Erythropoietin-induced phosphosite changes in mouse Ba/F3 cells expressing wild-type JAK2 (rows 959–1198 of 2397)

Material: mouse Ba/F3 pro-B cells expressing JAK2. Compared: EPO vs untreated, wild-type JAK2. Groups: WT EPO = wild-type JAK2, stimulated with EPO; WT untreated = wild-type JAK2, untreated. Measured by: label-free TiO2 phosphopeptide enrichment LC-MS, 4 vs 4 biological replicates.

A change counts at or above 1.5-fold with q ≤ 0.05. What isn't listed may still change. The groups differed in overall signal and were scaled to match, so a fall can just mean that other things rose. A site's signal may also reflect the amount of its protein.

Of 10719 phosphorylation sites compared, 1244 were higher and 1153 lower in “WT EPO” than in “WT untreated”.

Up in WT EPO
* Atg2b S1741 Autophagy-related protein 2 homolog B [Q80XK6]: 3x, 4/4 agree, q=0.0004
* Nup98 S1037 Nuclear pore complex protein Nup98-Nup96 [Q6PFD9]: 3x, 3/3 agree, q=0.03
* Snrpa1 T180 U2 small nuclear ribonucleoprotein A' [P57784]: 3x, 4/4 agree, q=0.007
* Med1 T805 Mediator of RNA polymerase II transcription subunit 1 [Q925J9]: 3x, 4/4 agree, q=0.002
* Cmtr1 S28 Cap-specific mRNA (nucleoside-2'-O-)-methyltransferase 1 [Q9DBC3]: 3x, 4/4 agree, q=0.01
* Hmgn1 S20 Non-histone chromosomal protein HMG-14 [P18608]: 3x, 4/4 agree, q=0.01
* Eif4a3 S12 Eukaryotic initiation factor 4A-III [Q91VC3]: 3x, 3/3 agree, q=0.02
* Fmnl1 T1018 Formin-like protein 1 [Q9JL26]: 3x, 4/4 agree, q=0.03
* Myo19 S896 Unconventional myosin-XIX [Q5SV80]: 3x, 4/4 agree, q=0.003
* Rif1 S1005 Telomere-associated protein RIF1 [Q6PR54]: 3x, 2/2 agree, q=0.03
* Rif1 S1565 Telomere-associated protein RIF1 [Q6PR54]: 3x, 4/4 agree, q=0.003
* Ccs S267 Copper chaperone for superoxide dismutase [Q9WU84]: 3x, 4/4 agree, q=0.009
* Bms1 S548 BMS1 homolog, ribosome assembly protein (Yeast) [Q6PGF5]: 3x, 2/2 agree, q=0.03
* Brwd1 S1889 and/or S1890 Bromodomain and WD repeat-containing protein 1 [Q921C3]: 3x, 4/4 agree, q=0.002
* Npm1 T217 Nucleophosmin [Q61937]: 3x, 4/4 agree, q=0.003
* Dock2 S587 Dedicator of cytokinesis protein 2 [Q8C3J5]: 3x, 3/3 agree, q=0.006
* Mfap3 S319 Microfibril-associated glycoprotein 3 [Q922T2]: 3x, 3/3 agree, q=0.006
* Tmem63b S115 Mechanosensitive cation channel TMEM63B [Q3TWI9]: 3x, 3/3 agree, q=0.02
* Sh3bp5l S377 SH3 domain-binding protein 5-like [Q99LH9]: 3x, 4/4 agree, q=0.04
* Ccnt2 S549 [E9QAF8]: 3x, 3/3 agree, q=0.01
* Baz1b S345 Tyrosine-protein kinase BAZ1B [Q9Z277]: 3x, 4/4 agree, q=0.003
* Srrm2 S1229 Serine/arginine repetitive matrix protein 2 [Q8BTI8]: 3x, 4/4 agree, q=0.04
* Mki67 S2103 Proliferation marker protein Ki-67 [E9PVX6]: 3x, 4/4 agree, q=0.005
* Kif20b S950 Kinesin-like protein KIF20B [Q80WE4]: 3x, 4/4 agree, q=0.004
* Stmn1 S16 Stathmin [P54227]: 3x, 4/4 agree, q=0.01
* Med14 S983 Mediator of RNA polymerase II transcription subunit 14 [A2ABV5]: 2.9x, 4/4 agree, q=0.02
* Larp1 S1032 La-related protein 1 [Q6ZQ58]: 2.9x, 3/3 agree, q=0.01
* Lzts2 S99 Leucine zipper putative tumor suppressor 2 [Q91YU6]: 2.9x, 3/3 agree, q=0.007
* Rbm14 S618 RNA-binding protein 14 [Q8C2Q3]: 2.9x, 4/4 agree, q=0.004
* Braf S135 Serine/threonine-protein kinase B-raf [P28028]: 2.9x, 4/4 agree, q=0.004
* Srsf2 S185 Serine/arginine-rich splicing factor 2 [Q62093]: 2.9x, 4/4 agree, q=0.01
* Med19 S226 Mediator of RNA polymerase II transcription subunit 19 [Q8C1S0]: 2.9x, 2/2 agree, q=0.03
* Eif4b S406 Eukaryotic translation initiation factor 4B [Q8BGD9]: 2.9x, 4/4 agree, q=0.03
* Htatsf1 S392 17S U2 SnRNP complex component HTATSF1 [Q8BGC0]: 2.9x, 4/4 agree, q=0.004
* Clk3 S49 Dual specificity protein kinase CLK3 [O35492]: 2.9x, 2/2 agree, q=0.008
* Pcnx3 S246 Pecanex-like protein 3 [Q8VI59]: 2.9x, 3/3 agree, q=0.03
* Tnip1 S279 TNFAIP3-interacting protein 1 [Q9WUU8]: 2.9x, 4/4 agree, q=0.004
* Cenpu S6 and/or S10 Centromere protein U [Q8C4M7]: 2.9x, 4/4 agree, q=0.002
* Ranbp2 S2117 E3 SUMO-protein ligase RanBP2 [Q9ERU9]: 2.9x, 3/3 agree, q=0.002
* Wiz S1160 Protein Wiz [O88286]: 2.9x, 4/4 agree, q=0.01
* Svil S857 Supervillin [Q8K4L3]: 2.9x, 4/4 agree, q=0.007
* Rps6ka5 S375 and/or S380 Ribosomal protein S6 kinase alpha-5 [Q8C050]: 2.9x, 4/4 agree, q=0.03
* Zdhhc5 S398 Palmitoyltransferase ZDHHC5 [Q8VDZ4]: 2.9x, 4/4 agree, q=0.002
* Pkn2 S582 Serine/threonine-protein kinase N2 [Q8BWW9]: 2.9x, 2/2 agree, q=0.01
* Gorasp1 T216 Golgi reassembly-stacking protein 1 [Q91X51]: 2.8x, 4/4 agree, q=0.03
* Kat7 S113 Histone acetyltransferase KAT7 [Q5SVQ0]: 2.8x, 4/4 agree, q=0.01
* Crtc2 S86 CREB-regulated transcription coactivator 2 [Q3U182]: 2.8x, 4/4 agree, q=0.04
* Cast S303 Calpastatin [P51125]: 2.8x, 4/4 agree, q=0.006
* Cep170b S653 Centrosomal protein of 170 kDa protein B [Q80U49]: 2.8x, 3/3 agree, q=0.003
* Obi1 S312 ORC ubiquitin ligase 1 [Q8K2Y0]: 2.8x, 2/2 agree, q=0.02
* Caap1 S71 Caspase activity and apoptosis inhibitor 1 [Q8VDY9]: 2.8x, 4/4 agree, q=0.01
* Pim2 S70 Serine/threonine-protein kinase pim-2 [Q62070]: 2.8x, 4/4 agree, q=0.04
* Bad S170 Bcl2-associated agonist of cell death [Q61337]: 2.8x, 3/3 agree, q=0.01
* Hnrnpa3 S116 Heterogeneous nuclear ribonucleoprotein A3 [Q8BG05]: 2.8x, 4/4 agree, q=0.03
* Yju2b S300 Probable splicing factor YJU2B [Q9D516]: 2.8x, 4/4 agree, q=0.03
* Slc35e1 S363 Solute carrier family 35 member E1 [Q8CD26]: 2.8x, 3/3 agree, q=0.05
* Hbp1 S380 HMG box-containing protein 1 [Q8R316]: 2.8x, 3/3 agree, q=0.03
* Ubl7 S230 Ubiquitin-like protein 7 [Q91W67]: 2.8x, 4/4 agree, q=0.02
* Gab2 S211 GRB2-associated-binding protein 2 [Q9Z1S8]: 2.8x, 4/4 agree, q=0.003
* Ptbp3 S425 Polypyrimidine tract-binding protein 3 [Q8BHD7]: 2.8x, 2/2 agree, q=0.02
* Ktn1 S75 Kinectin [Q61595]: 2.8x, 3/3 agree, q=0.02
* Gigyf1 S24 GRB10-interacting GYF protein 1 [Q99MR1]: 2.8x, 4/4 agree, q=0.003
* Rpl4 S295 Large ribosomal subunit protein uL4 [Q9D8E6]: 2.8x, 4/4 agree, q=0.003
* Zwint S193 Outer kinetochore KNL1 complex subunit ZWINT [Q9CQU5]: 2.8x, 4/4 agree, q=0.006
* Trerf1 S980 Transcriptional-regulating factor 1 [Q8BXJ2]: 2.8x, 2/2 agree, q=0.04
* Akap13 S2361 A-kinase anchor protein 13 [E9Q394]: 2.8x, 4/4 agree, q=0.006
* Dync1i2 S81 Cytoplasmic dynein 1 intermediate chain 2 [O88487]: 2.8x, 3/3 agree, q=0.007
* Hide1 T204 Protein HIDE1 [Q75VT8]: 2.8x, 4/4 agree, q=0.04
* Arhgap10 S710 and/or S715 Rho GTPase-activating protein 10 [Q6Y5D8]: 2.8x, 4/4 agree, q=0.02
* Acot11 S27 Acyl-coenzyme A thioesterase 11 [Q8VHQ9]: 2.8x, 3/3 agree, q=0.01
* Ofd1 S829 Centriole and centriolar satellite protein OFD1 [Q80Z25]: 2.8x, 2/2 agree, q=0.03
* Scyl3 S435 Protein-associating with the carboxyl-terminal domain of ezrin [Q9DBQ7]: 2.8x, 4/4 agree, q=0.002
* Dip2b S177 Disco-interacting protein 2 homolog B [Q3UH60]: 2.8x, 4/4 agree, q=0.03
* Rasgrp2 S563 RAS guanyl-releasing protein 2 [Q9QUG9]: 2.8x, 4/4 agree, q=0.003
* Dennd1c S722 DENN domain-containing protein 1C [Q8CFK6]: 2.8x, 3/3 agree, q=0.02
* Rad51ap1 S297 RAD51-associated protein 1 [Q8C551]: 2.8x, 4/4 agree, q=0.006
* Pfkm S667 ATP-dependent 6-phosphofructokinase, muscle type [P47857]: 2.7x, 2/2 agree, q=0.03
* Cenpa S15 Histone H3-like centromeric protein A [O35216]: 2.7x, 4/4 agree, q=0.02
* Mki67 S1587 Proliferation marker protein Ki-67 [E9PVX6]: 2.7x, 4/4 agree, q=0.002
* Mepce S126 7SK snRNA methylphosphate capping enzyme [Q8K3A9]: 2.7x, 4/4 agree, q=0.01
* Dmxl1 S572 DmX-like protein 1 [Q6PNC0]: 2.7x, 4/4 agree, q=0.005
* Sec23ip S600 SEC23-interacting protein [Q6NZC7]: 2.7x, 4/4 agree, q=0.008
* Spen S869 Msx2-interacting protein [Q62504]: 2.7x, 4/4 agree, q=0.01
* Rps6ka3 T365 Ribosomal protein S6 kinase alpha-3 [P18654]: 2.7x, 4/4 agree, q=0.002
* Plcb3 S1105 1-phosphatidylinositol 4,5-bisphosphate phosphodiesterase beta-3 [P51432]: 2.7x, 4/4 agree, q=0.01
* Snw1 S446 SNW domain-containing protein 1 [Q9CSN1]: 2.7x, 4/4 agree, q=0.01
* Ppp1r13l S113 RelA-associated inhibitor [Q5I1X5]: 2.7x, 4/4 agree, q=0.003
* Emg1 T25 Ribosomal RNA small subunit methyltransferase NEP1 [O35130]: 2.7x, 3/3 agree, q=0.005
* C2cd5 S293 C2 domain-containing protein 5 [Q7TPS5]: 2.7x, 4/4 agree, q=0.005
* Nadk S64 NAD kinase [P58058]: 2.7x, 3/3 agree, q=0.02
* Ftl1 S86 Ferritin light chain 1 [P29391]: 2.7x, 4/4 agree, q=0.02
* Oga S364 Protein O-GlcNAcase [Q9EQQ9]: 2.7x, 4/4 agree, q=0.005
* Safb S227 Scaffold attachment factor B1 [D3YXK2]: 2.7x, 4/4 agree, q=0.02
* Vapa S164 Vesicle-associated membrane protein-associated protein A [Q9WV55]: 2.7x, 4/4 agree, q=0.05
* Pikfyve S20 1-phosphatidylinositol 3-phosphate 5-kinase [Q9Z1T6]: 2.7x, 4/4 agree, q=0.004
* Ap4e1 S851 AP-4 complex subunit epsilon-1 [Q80V94]: 2.7x, 4/4 agree, q=0.004
* Rbm10 S797 RNA-binding protein 10 [Q99KG3]: 2.7x, 4/4 agree, q=0.008
* Arhgap28 S56 Rho GTPase-activating protein 28 [Q8BN58]: 2.7x, 4/4 agree, q=0.05
* Rif1 S1528 Telomere-associated protein RIF1 [Q6PR54]: 2.7x, 4/4 agree, q=0.01
* Rad23b S160 UV excision repair protein RAD23 homolog B [P54728]: 2.7x, 4/4 agree, q=0.01
* Tmem245 S329 Transmembrane protein 245 [B1AZA5]: 2.7x, 3/3 agree, q=0.02
* Hmgn5 S376 High mobility group nucleosome-binding domain-containing protein 5 [Q9JL35]: 2.7x, 4/4 agree, q=0.01
* Sqstm1 T269 Sequestosome-1 [Q64337]: 2.7x, 4/4 agree, q=0.03
* Traf3ip1 S409 TRAF3-interacting protein 1 [Q149C2]: 2.7x, 4/4 agree, q=0.03
* Hmgn5 S18 and/or S22 High mobility group nucleosome-binding domain-containing protein 5 [Q9JL35]: 2.7x, 2/2 agree, q=0.03
* Mindy1 S103 Ubiquitin carboxyl-terminal hydrolase MINDY-1 [Q76LS9]: 2.7x, 4/4 agree, q=0.002
* Phf13 S123 PHD finger protein 13 [Q8K2W6]: 2.7x, 3/3 agree, q=0.02
* Prrc2c S1222 Protein PRRC2C [Q3TLH4]: 2.6x, 4/4 agree, q=0.01
* Zbtb21 S422 Zinc finger and BTB domain containing 21 [E9Q3R9]: 2.6x, 3/3 agree, q=0.02
* Arhgap45 S1017 Rho GTPase-activating protein 45 [Q3TBD2]: 2.6x, 2/2 agree, q=0.04
* Gfi1b S286 and/or S289 Zinc finger protein Gfi-1b [O70237]: 2.6x, 4/4 agree, q=0.03
* Rrp12 T88 RRP12-like protein [Q6P5B0]: 2.6x, 4/4 agree, q=0.003
* Zfc3h1 S356 Zinc finger, C3H1-type containing [B2RT41]: 2.6x, 4/4 agree, q=0.02
* Ptbp1 S457 Polypyrimidine tract-binding protein 1 [P17225]: 2.6x, 4/4 agree, q=0.008
* Phc3 S676 Polyhomeotic-like protein 3 [Q8CHP6]: 2.6x, 3/3 agree, q=0.02
* Tra2a S2 Transformer-2 protein homolog alpha [Q6PFR5]: 2.6x, 4/4 agree, q=0.001
* Ddx5 S480 Probable ATP-dependent RNA helicase DDX5 [Q61656]: 2.6x, 4/4 agree, q=0.05
* Trim33 S1134 E3 ubiquitin-protein ligase TRIM33 [Q99PP7]: 2.6x, 4/4 agree, q=0.007
* Mier3 S156 Mesoderm induction early response protein 3 [Q3UHF3]: 2.6x, 4/4 agree, q=0.002
* Srsf3 S5 Serine/arginine-rich splicing factor 3 [P84104]: 2.6x, 4/4 agree, q=0.005

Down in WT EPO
* Mrgbp S191 MRG/MORF4L-binding protein [Q9DAT2]: 2.5x, 4/4 agree, q=0.003
* Sptan1 S1029 Spectrin alpha chain, non-erythrocytic 1 [P16546]: 2.5x, 4/4 agree, q=0.008
* Exoc2 S432 Exocyst complex component 2 [Q9D4H1]: 2.5x, 4/4 agree, q=0.02
* Slain2 S354 SLAIN motif-containing protein 2 [Q8CI08]: 2.5x, 4/4 agree, q=0.04
* Kdm6a S1061 Lysine-specific demethylase 6A [O70546]: 2.5x, 4/4 agree, q=0.01
* Med1 S774 Mediator of RNA polymerase II transcription subunit 1 [Q925J9]: 2.4x, 4/4 agree, q=0.03
* Ppp1r10 S545 Serine/threonine-protein phosphatase 1 regulatory subunit 10 [Q80W00]: 2.4x, 4/4 agree, q=0.01
* Cdk13 T1147 Cyclin-dependent kinase 13 [Q69ZA1]: 2.4x, 4/4 agree, q=0.007
* Braf S348 Serine/threonine-protein kinase B-raf [P28028]: 2.4x, 4/4 agree, q=0.002
* Tcof1 S1263 Treacle protein [O08784]: 2.4x, 3/3 agree, q=0.03
* Ptpn21 S676 Protein-tyrosine-phosphatase [Q62136]: 2.4x, 4/4 agree, q=0.006
* Rad51ap1 S311 RAD51-associated protein 1 [Q8C551]: 2.4x, 3/3 agree, q=0.004
* Cdk12 S317 Cyclin-dependent kinase 12 [Q14AX6]: 2.4x, 3/3 agree, q=0.01
* Erc1 S17 ELKS/Rab6-interacting/CAST family member 1 [Q99MI1]: 2.4x, 4/4 agree, q=0.03
* Foxk2 S415 Forkhead box protein K2 [Q3UCQ1]: 2.4x, 4/4 agree, q=0.04
* Bicra S757 BRD4-interacting chromatin-remodeling complex-associated protein [F8VPZ9]: 2.4x, 4/4 agree, q=0.002
* Arhgap6 S665 Rho GTPase-activating protein 6 [O54834]: 2.4x, 4/4 agree, q=0.03
* Tle1 S284 Transducin-like enhancer protein 1 [Q62440]: 2.4x, 4/4 agree, q=0.009
* Prcc S157 Papillary Renal Cell carcinoma (Translocation-associated) [Q9EQC8]: 2.4x, 4/4 agree, q=0.02
* Psmc4 S28 26S proteasome regulatory subunit 6B [P54775]: 2.4x, 2/2 agree, q=0.05
* Znf687 S275 Zinc finger protein 687 [Q9D2D7]: 2.4x, 2/2 agree, q=0.04
* Cwc22 S831 Pre-mRNA-splicing factor CWC22 homolog [Q8C5N3]: 2.4x, 4/4 agree, q=0.01
* Pacc1 S52 and/or S53 Proton-activated chloride channel [Q9D771]: 2.4x, 4/4 agree, q=0.01
* Pacc1 S50 Proton-activated chloride channel [Q9D771]: 2.4x, 4/4 agree, q=0.01
* Myo9b S1956 Unconventional myosin-IXb [Q9QY06]: 2.4x, 4/4 agree, q=0.04
* Srrm2 S1455 Serine/arginine repetitive matrix protein 2 [Q8BTI8]: 2.4x, 4/4 agree, q=0.04
* Map1a S2226 Microtubule-associated protein 1A [Q9QYR6]: 2.4x, 4/4 agree, q=0.008
* Stambpl1 S242 AMSH-like protease [Q76N33]: 2.4x, 4/4 agree, q=0.002
* Brd2 S333 Bromodomain-containing protein 2 [Q7JJ13]: 2.4x, 3/3 agree, q=0.03
* Znf106 S1041 Zinc finger protein 106 [O88466]: 2.4x, 4/4 agree, q=0.02
* Glcci1 S384 Glucocorticoid-induced transcript 1 protein [Q8K3I9]: 2.4x, 3/3 agree, q=0.02
* Mink1 S603 Misshapen-like kinase 1 [Q9JM52]: 2.4x, 4/4 agree, q=0.005
* Vps4b S102 Vacuolar protein sorting-associated protein 4B [P46467]: 2.4x, 4/4 agree, q=0.005
* Cdk12 S324 Cyclin-dependent kinase 12 [Q14AX6]: 2.4x, 4/4 agree, q=0.01
* Mycbp2 S2905 E3 ubiquitin-protein ligase MYCBP2 [Q7TPH6]: 2.4x, 3/3 agree, q=0.02
* Mycbp2 S2859 E3 ubiquitin-protein ligase MYCBP2 [Q7TPH6]: 2.4x, 4/4 agree, q=0.01
* Tmem265 S45 Transmembrane protein 265 [E9Q8G3]: 2.4x, 3/3 agree, q=0.02
* Lst1 S71 Leukocyte-specific transcript 1 protein [O08843]: 2.4x, 3/3 agree, q=0.04
* Pwp1 S493 Periodic tryptophan protein 1 homolog [Q99LL5]: 2.4x, 3/3 agree, q=0.01
* Arglu1 S75 Arginine and glutamate-rich protein 1 [Q3UL36]: 2.4x, 4/4 agree, q=0.01
* Ring1 S248 and/or S254 E3 ubiquitin-protein ligase RING1 [O35730]: 2.4x, 3/3 agree, q=0.02
* Adam17 S794 Disintegrin and metalloproteinase domain-containing protein 17 [Q9Z0F8]: 2.4x, 4/4 agree, q=0.03
* Zc3h4 S917 Zinc finger CCCH domain-containing protein 4 [Q6ZPZ3]: 2.4x, 2/2 agree, q=0.05
* Dcp1a S543 mRNA-decapping enzyme 1A [Q91YD3]: 2.4x, 4/4 agree, q=0.04
* Ercc5 S572 DNA excision repair protein ERCC-5 [P35689]: 2.4x, 4/4 agree, q=0.008
* Kdm3b S552 Lysine-specific demethylase 3B [Q6ZPY7]: 2.4x, 4/4 agree, q=0.02
* Ino80 S51 Chromatin-remodeling ATPase INO80 [Q6ZPV2]: 2.4x, 4/4 agree, q=0.05
* Casc3 T354 Protein CASC3 [Q8K3W3]: 2.4x, 3/3 agree, q=0.007
* Vps13b S998 and/or S1001 Intermembrane lipid transfer protein VPS13B [Q80TY5]: 2.4x, 4/4 agree, q=0.005
* Rpl13 S140 Large ribosomal subunit protein eL13 [P47963]: 2.4x, 3/3 agree, q=0.005
* Ttc7a S690 and/or T693 Tetratricopeptide repeat protein 7A [Q8BGB2]: 2.3x, 4/4 agree, q=0.05
* Acap2 S379 Arf-GAP with coiled-coil, ANK repeat and PH domain-containing protein 2 [Q6ZQK5]: 2.3x, 4/4 agree, q=0.03
* Rbmxl1 S349 RNA binding motif protein, X-linked-like-1 [Q91VM5]: 2.3x, 3/3 agree, q=0.005
* Sipa1l1 S1412 Signal-induced proliferation-associated 1-like protein 1 [Q8C0T5]: 2.3x, 4/4 agree, q=0.01
* Lmnb1 S405 and/or S406 and/or S409 Lamin-B1 [P14733]: 2.3x, 4/4 agree, q=0.003
* Hnrnpa2b1 S231 Heterogeneous nuclear ribonucleoproteins A2/B1 [O88569]: 2.3x, 3/3 agree, q=0.02
* Ccdc88b S656 Coiled-coil domain-containing protein 88B [Q4QRL3]: 2.3x, 4/4 agree, q=0.05
* Zc3h13 S1090 Zinc finger CCCH domain-containing protein 13 [E9Q784]: 2.3x, 4/4 agree, q=0.01
* Nedd4l S512 E3 ubiquitin-protein ligase NEDD4-like [Q8CFI0]: 2.3x, 4/4 agree, q=0.001
* Cblb S529 E3 ubiquitin-protein ligase CBL-B [Q3TTA7]: 2.3x, 4/4 agree, q=0.003
* Zfp646 S521 Zinc finger protein 646 [Q6NV66]: 2.3x, 4/4 agree, q=0.005
* Ksr1 S300 Kinase suppressor of Ras 1 [Q61097]: 2.3x, 4/4 agree, q=0.02
* Rreb1 S1327 Ras-responsive element-binding protein 1 [Q3UH06]: 2.3x, 4/4 agree, q=0.005
* Efcab7 S212 EF-hand calcium-binding domain-containing protein 7 [Q8VDY4]: 2.3x, 3/3 agree, q=0.02
* Erbin S849 Erbin [Q80TH2]: 2.3x, 4/4 agree, q=0.003
* Tomm70 S108 Mitochondrial import receptor subunit TOM70 [Q9CZW5]: 2.3x, 3/3 agree, q=0.02
* Ksr1 T256 Kinase suppressor of Ras 1 [Q61097]: 2.3x, 4/4 agree, q=0.002
* Ksr1 T260 Kinase suppressor of Ras 1 [Q61097]: 2.3x, 4/4 agree, q=0.002
* Tsc22d4 S165 TSC22 domain family protein 4 [Q9EQN3]: 2.3x, 2/2 agree, q=0.01
* Ralgapb S716 Ral GTPase-activating protein subunit beta [Q8BQZ4]: 2.3x, 3/3 agree, q=0.02
* Anapc4 T781 Anaphase-promoting complex subunit 4 [Q91W96]: 2.3x, 3/3 agree, q=0.04
* Tp53bp1 S571 TP53-binding protein 1 [P70399]: 2.3x, 4/4 agree, q=0.02
* Asf1a S175 Histone chaperone ASF1A [Q9CQE6]: 2.3x, 4/4 agree, q=0.002
* Crtc3 S370 CREB-regulated transcription coactivator 3 [Q91X84]: 2.3x, 3/3 agree, q=0.04
* Slx4 S909 Structure-specific endonuclease subunit SLX4 [Q6P1D7]: 2.3x, 4/4 agree, q=0.01
* Thoc2 T1289 THO complex subunit 2 [B1AZI6]: 2.3x, 2/2 agree, q=0.02
* Efr3a S363 Protein EFR3 homolog A [Q8BG67]: 2.3x, 4/4 agree, q=0.02
* Srsf10 S158 Serine/arginine-rich splicing factor 10 [Q9R0U0]: 2.3x, 4/4 agree, q=0.03
* Rbm39 S100 RNA-binding protein 39 [Q8VH51]: 2.3x, 4/4 agree, q=0.005
* Cblb T479 E3 ubiquitin-protein ligase CBL-B [Q3TTA7]: 2.3x, 3/3 agree, q=0.02
* Runx1 S21 Runt-related transcription factor 1 [Q03347]: 2.3x, 4/4 agree, q=0.006
* Trmt10a S22 tRNA methyltransferase 10 homolog A [Q8C1Z8]: 2.3x, 4/4 agree, q=0.04
* Zfpm1 S805 Zinc finger protein ZFPM1 [O35615]: 2.3x, 4/4 agree, q=0.03
* Map1s S714 Microtubule-associated protein 1S [Q8C052]: 2.3x, 2/2 agree, q=0.02
* Znf638 S128 Zinc finger protein 638 [Q61464]: 2.3x, 4/4 agree, q=0.02
* Ehbp1l1 S370 EH domain-binding protein 1-like protein 1 [Q99MS7]: 2.3x, 4/4 agree, q=0.02
* Leo1 T189 RNA polymerase-associated protein LEO1 [Q5XJE5]: 2.3x, 2/2 agree, q=0.02
* Ripor1 T330 Rho family-interacting cell polarization regulator 1 [Q68FE6]: 2.3x, 2/2 agree, q=0.02
* Zc3hav1 S324 Zinc finger CCCH-type antiviral protein 1 [Q3UPF5]: 2.3x, 3/3 agree, q=0.02
* Rpain S7 RPA-interacting protein [Q9CWY9]: 2.3x, 4/4 agree, q=0.007
* Lrch1 S522 Leucine-rich repeat and calponin homology domain-containing protein 1 [P62046]: 2.3x, 3/3 agree, q=0.05
* Pan3 T350 PAN2-PAN3 deadenylation complex subunit Pan3 [Q640Q5]: 2.3x, 4/4 agree, q=0.008
* Zc3h18 S71 Zinc finger CCCH domain-containing protein 18 [Q0P678]: 2.3x, 4/4 agree, q=0.002
* Zc3h12a S394 Endoribonuclease ZC3H12A [Q5D1E7]: 2.3x, 3/3 agree, q=0.009
* Ranbp2 S1154 E3 SUMO-protein ligase RanBP2 [Q9ERU9]: 2.3x, 4/4 agree, q=0.04
* Scrib S1212 Protein scribble homolog [Q80U72]: 2.3x, 3/3 agree, q=0.01
* Nedd4l S508 E3 ubiquitin-protein ligase NEDD4-like [Q8CFI0]: 2.3x, 4/4 agree, q=0.001
* Tle4 S206 Transducin-like enhancer protein 4 [Q62441]: 2.3x, 2/2 agree, q=0.01
* Cblb S525 E3 ubiquitin-protein ligase CBL-B [Q3TTA7]: 2.3x, 4/4 agree, q=0.002
* Nemf S738 Ribosome quality control complex subunit NEMF [Q8CCP0]: 2.3x, 3/3 agree, q=0.009
* Efr3a S360 Protein EFR3 homolog A [Q8BG67]: 2.2x, 4/4 agree, q=0.02
* Fam117a S213 Protein FAM117A [Q7TNF9]: 2.2x, 2/2 agree, q=0.03
* Atxn7l2 S127 Ataxin 7-like 2 [B7ZCC4]: 2.2x, 2/2 agree, q=0.02
* Zfp646 S523 Zinc finger protein 646 [Q6NV66]: 2.2x, 4/4 agree, q=0.003
* Scaf4 S1161 SR-related and CTD-associated factor 4 [Q7TSH6]: 2.2x, 4/4 agree, q=0.006
* Phactr4 S117 Phosphatase and actin regulator 4 [Q501J7]: 2.2x, 2/2 agree, q=0.02
* Lmnb1 T5 Lamin-B1 [P14733]: 2.2x, 4/4 agree, q=0.002
* Ehbp1 S446 EH domain-binding protein 1 [Q69ZW3]: 2.2x, 4/4 agree, q=0.009
* Ttf1 S137 Transcription termination factor 1 [Q62187]: 2.2x, 3/3 agree, q=0.007
* Lzts2 S311 Leucine zipper putative tumor suppressor 2 [Q91YU6]: 2.2x, 4/4 agree, q=0.04
* Washc2 S1172 and/or S1173 WASH complex subunit 2 [Q6PGL7]: 2.2x, 4/4 agree, q=0.006
* Tmc8 S673 Transmembrane channel-like protein 8 [Q7TN58]: 2.2x, 4/4 agree, q=0.01
* Ube4b S78 Ubiquitin conjugation factor E4 B [Q9ES00]: 2.2x, 3/3 agree, q=0.05
* Smarca4 T609 SWI/SNF-related matrix-associated actin-dependent regulator of chromatin subfamily A member 4 [Q3TKT4]: 2.2x, 2/2 agree, q=0.01
* Srrm2 S850 Serine/arginine repetitive matrix protein 2 [Q8BTI8]: 2.2x, 4/4 agree, q=0.02
* Anln S637 Anillin [Q8K298]: 2.2x, 4/4 agree, q=0.004
* Dbr1 S491 Lariat debranching enzyme [Q923B1]: 2.2x, 4/4 agree, q=0.003
* Washc2 S1169 WASH complex subunit 2 [Q6PGL7]: 2.2x, 4/4 agree, q=0.01
* Thoc2 T1285 THO complex subunit 2 [B1AZI6]: 2.2x, 3/3 agree, q=0.007
* Lmna S407 Prelamin-A/C [P48678]: 2.2x, 4/4 agree, q=0.03